# SPRED1 (Sprouty-related, EVH1 domain-containing protein 1), Homo sapiens [Q7Z699]

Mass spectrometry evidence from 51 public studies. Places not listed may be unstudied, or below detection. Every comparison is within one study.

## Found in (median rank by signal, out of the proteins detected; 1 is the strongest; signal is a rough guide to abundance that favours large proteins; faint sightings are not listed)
- temporal cortex; #1300 of 5300 (1 study)
- perirhinal cortex; #2600 of 4900 (1 study)
- MD55A3 cells; #3500 of 7700 (1 study)
- WM239A cells; #3600 of 7200 (1 study)
- LM2 cells; #3700 of 7400 (1 study)
- hippocampus; #3000 of 4700 (2 studies, 2600 to 3400)
- A375 cells; #4000 of 7900 (2 studies, 2600 to 5400)
- entorhinal cortex; #3200 of 4800 (1 study)
- HCT116 cells; #3800 of 6900 (2 studies, 2400 to 5200)
- CA1 region of hippocampus; #3400 of 5300 (1 study)
- prefrontal cortex; #4400 of 8500 (1 study)
- white matter; #3900 of 6900 (1 study)
- substantia nigra; #3500 of 5200 (1 study)
- SUM159PT cells; #3600 of 5500 (1 study)
- cerebral cortex; #3700 of 5600 (3 studies, 3200 to 4500)
- brain; #4100 of 6300 (1 study)
- MDA-MB-231 cells; #4700 of 8200 (4 studies, 4300 to 6300)
- PC-3 cells; #4700 of 7600 (3 studies, 4000 to 4800)
- SK-MEL-28 cells; #5700 of 11000 (1 study)
- Ewing sarcoma cells; #4800 of 7300 (1 study)
- giant cell tumor of bone cells; #4800 of 7000 (1 study)
- melanoma cells; #4900 of 7400 (1 study)
- IMR-90 cells; #5100 of 8100 (1 study)
- THP-1 macrophages; #4900 of 7100 (1 study)
- iPSC-derived macrophages; #5700 of 9100 (1 study)
- HT-1080 cells; #5900 of 8900 (1 study)

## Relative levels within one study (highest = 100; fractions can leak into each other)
- autonomic ganglia cancer cell lines 100, thyroid cancer cells 82, skin cancer cell lines 73, prostate cancer cell lines 51, down to liver cancer cell lines 20
- MDA-MB-231 cells 100, SUM185PE cells 59, HCC1937 cells 46, BT-549 cells 46, down to HCC2157 cells 27
- NALM-16 cells 100, SUP-B15 cells 73, MHH-CALL-2 cells 69, TMD5 cells 68, down to REH cells 24

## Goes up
- MG132 (from 2 h after infection) vs no MG132, in vaccinia virus infection at 12 h [human HFFF-TERT fibroblasts]: 1.5x (n=3)
- 10 mM FAC vs untreated [human Huh7 hepatoma cells]: 1.8x (n=4)
- chronic BRAF-inhibitor resistant vs parental, both DMSO-treated [human K029A melanoma cells]: 1.4x (n=3)
- palbociclib (7 days) vs DMSO, in serum-containing medium [human MDA-MB-231 breast cancer cells]: 1.4x (n=2)

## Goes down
- CR-1-31-B (10 nM, 36 h) vs DMSO [BRAF-inhibitor-resistant human A375R melanoma cells selected with PLX4032]: 2.1x (n=4)
- influenza A virus infection (18 h) vs mock [human A549 cells]: 1.8x (n=3)
- dTAGV-1 (10 µM, 24 h) vs DMSO in K19-FKBP12(F36V)-expressing cells [human HEK293T cells]: 2.2x (n=3)
- Inflachromene (5 days) vs untreated [proliferative early-passage human IMR90 lung fibroblasts]: 2.2x (n=3)
- hydrogen peroxide (2 h, lysed 24 h later) vs untreated [proliferative early-passage human IMR90 lung fibroblasts]: 2x (n=3)
- large cell neuroendocrine carcinoma vs adenocarcinoma [early-stage non-small cell lung cancer tumours]: 1.3x (n=10)
- RMC-7977 (24 h) vs DMSO [human PANC-1 pancreatic cancer cells]: 2.3x (n=3)
- RMC-7977 (168 h) vs DMSO [human PANC-1 pancreatic cancer cells]: 2.9x (n=3)
- palbociclib alone (enlarged) vs palbociclib plus Torin1 for 6 days [human RPE1 cells arrested in G1 with palbociclib]: 1.6x (n=3)
- MVA infection (12 h) vs mock-infected (12 h) [PMA-differentiated human THP-1 macrophages]: 1.6x (n=2)
- MVA infection with cytosine arabinoside (12 h) vs mock-infected (12 h) [PMA-differentiated human THP-1 macrophages]: 1.7x (n=2)
- heat-inactivated MVA (12 h) vs mock-infected (12 h) [PMA-differentiated human THP-1 macrophages]: 1.5x (n=2)

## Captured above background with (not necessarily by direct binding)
- KRAS G12C PhastID pull-down vs no-bait control [PhastID proximity-labeling streptavidin pull-downs from human A549 cells]: quantified only in KRAS G12C bait (n=3)

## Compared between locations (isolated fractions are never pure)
- 100,000 g pellet vs 10,000 g pellet [extracellular vesicles from conditioned medium of human Jurkat cells]: quantified only in 100K pellet (n=3)

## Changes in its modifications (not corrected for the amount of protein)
- S238 phosphorylation (Q7Z699): cisplatin for 24 h vs untreated, V5-CT45 cells [human OVCAR5 ovarian cancer cells]: quantified only in CT45 untreated (n=4)
- S238 phosphorylation (Q7Z699): DYRK1B-SFB overexpression (doxycycline, 36 h) vs DYRK1B control line [human RPE1 epithelial cells]: 1.5x higher (n=2)
- S238 phosphorylation (Q7Z699): DYRK1A(WT)-SFB overexpression vs parental [human RPE-1 retinal pigment epithelial cells]: 1.5x higher (n=4)
- S238 phosphorylation (Q7Z699): kinase-dead DYRK1A(K188R)-SFB vs wild-type DYRK1A-SFB overexpression [human RPE-1 retinal pigment epithelial cells]: 1.5x lower (n=4)
- S317 phosphorylation (Q7Z699): DYRK1A(WT)-SFB overexpression vs parental [human RPE-1 retinal pigment epithelial cells]: 1.4x higher (n=4)
- S317 phosphorylation (Q7Z699): kinase-dead DYRK1A(K188R)-SFB vs wild-type DYRK1A-SFB overexpression [human RPE-1 retinal pigment epithelial cells]: 1.3x lower (n=4)
- Y292 phosphotyrosine (Q7Z699): ETC-159 (56 h) vs vehicle [orthotopic xenograft tumours of human HPAF-II pancreatic cancer cells in NSG mice]: 1.8x lower (n=5)